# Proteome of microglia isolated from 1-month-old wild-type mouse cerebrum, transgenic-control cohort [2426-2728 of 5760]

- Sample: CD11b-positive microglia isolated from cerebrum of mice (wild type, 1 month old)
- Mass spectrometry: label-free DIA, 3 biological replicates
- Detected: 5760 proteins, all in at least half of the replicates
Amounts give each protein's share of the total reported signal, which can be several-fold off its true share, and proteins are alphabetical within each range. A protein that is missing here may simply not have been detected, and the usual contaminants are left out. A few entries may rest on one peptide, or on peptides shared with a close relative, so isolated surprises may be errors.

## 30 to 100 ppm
- Aak1
- Abcb7
- Abhd16a
- Abr
- Acbd3
- Accs
- Actr10
- Ada
- Adat2
- Adck1
- Agfg1
- Ago1
- Agpat1
- Ampd2
- Ampd3
- Ano6
- Ap3s1
- Appl1
- Aqr
- Arfgef1
- Aspscr1
- Atad3a
- Atp6v0a2
- Babam2
- Bcl2l13
- Bco2
- Bloc1s1
- Bloc1s6
- Bnc1
- Camta2
- Casp7
- Cavin2
- Ccar2
- Ccdc6
- Ccs
- Cct6b
- Ccz1
- Cdk5
- Chmp5
- Chmp6
- Chn2
- Ciao1
- Clpp
- Clptm1
- Cmtm3
- Colgalt1
- Cops7a
- Cpped1
- Creld2
- Crip2
- Csnk2a1
- Ctnnd1
- Cttnbp2nl
- Cul2
- Cutc
- Dera
- Dhcr7
- Dnajc2
- Dnajc5
- Dock1
- Dpp8
- Dr1
- Drap1
- Dst
- Dtd2
- Dync1i2
- Dync2h1
- Ear2
- Eef1akmt2
- Eef1e1
- Ei24
- Eloa
- Elp2
- Emc2
- Ep400
- Epha2
- Eri3
- Exosc4
- Exosc5
- Fads1
- Fam107b
- FAM120A
- Fam162a
- Fbxl20
- Fen1
- Fkbp8
- Flii
- Fmn2
- Fundc2
- Gabarapl2
- Gabpa
- Galnt2
- Ganc
- Gcfc2
- Gfpt1
- Ghdc
- Ghitm
- Git1
- Glmp
- Gls
- Gorasp2
- Gsk3a
- Gsta4
- Gstk1
- Gstt2
- Gstz1
- Hibch
- Hint2
- Hpgd
- Hspbp1
- Ikbkb
- Ina
- Inpp5k
- Iqgap1
- Irf3
- Itch
- Katnb1
- Kcnma1
- Kdm1a
- Krtcap2
- Lactb
- Lama3
- Lamtor2
- Lhpp
- Lmf1
- Lnpk
- Lrrc40
- Lrrfip1
- Luc7l3
- Lyrm4
- Maob
- Map2k4
- Mapk10
- Mapk9
- Mcu
- Mecp2
- Med1
- Mef2c
- Mettl15
- Mfsd10
- Mgll
- Micos13
- Mix23
- Mmgt1
- Mospd2
- Mpp2
- Mpst
- Mras
- Mthfd1l
- Mvb12b
- Mycbp
- Myd88
- Myh10
- Myh14
- Naa10
- Nadk2
- Nagpa
- Nasp
- Ndufa3
- Ndufs6
- Ndufv3
- Necap1
- Ngp
- Nln
- Nlrx1
- Nop9
- Nqo2
- Nubp2
- Nudcd2
- Nup155
- Nup58
- Odr4
- Opa3
- Osbpl11
- Osbpl8
- Pacsin1
- Papola
- Pc
- Pcif1
- Pde12
- Phf5a
- Pik3cb
- Pik3r5
- Pik3r6
- Plcb2
- Plod3
- Pnpo
- Pofut1
- Ppie
- Ppox
- Ppp3cb
- Ppp4c
- Ppp6r1
- Ppp6r2
- Praf2
- Preb
- Prrc2c
- Psph
- Ptpmt1
- Ptpro
- Rab11fip1
- Rab33b
- Rab39a
- Rab9a
- Rabep2
- Rap2b
- Rasa3
- Rbx1
- Reep3
- Rer1
- Rffl
- Ric8a
- Rimoc1
- Rps27l
- Rtn4ip1
- Saraf
- Scpep1
- Sdf2l1
- Sec14l2
- Sec23ip
- Septin10
- Serpine2
- Setd3
- Sfxn2
- Sh3bgrl
- Sh3pxd2a
- Sigmar1
- Slc12a6
- Slc25a22
- Slc27a4
- Slc35b2
- Slc7a7
- Smad1
- Smchd1
- Smu1
- Snap29
- Snrpc
- Snx29
- Snx4
- Spg21
- Sptbn1
- Srrm2
- Stag2
- Stam
- Stambpl1
- Stard3
- Stat3
- Stim1
- Stk38
- Stom
- Stoml2
- Syap1
- Syn1
- Szrd1
- Taok3
- Tap1
- Tap2
- Tapbpl
- Tbc1d22a
- Tbl2
- Thoc3
- Thtpa
- Thumpd1
- Timm8a1
- Tk2
- Tlr2
- Tm6sf1
- Tmem104
- Tmem230
- Tmsb4x
- Tmx2
- Tnpo2
- Top2b
- Tor1b
- Tpmt
- Tra2b
- Trappc11
- Trappc12
- Trappc6b
- Trpv2
- Tsfm
- Ttc23l
- Tubb4a
- Ublcp1
- Uck1
- Unc119b
- Vma22
- Vps13a
- Vps13c
- Vps33b
- Vps41
- Vps4a
- Vps52
- Wdr11
- Wdr5
- Wdr77
- Xpot
- Zc3h15
- Zfyve19

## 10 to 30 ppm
- Lbh
- Protein Njmu-R1 (Q9CYI0)
- Sbf1
- Tbck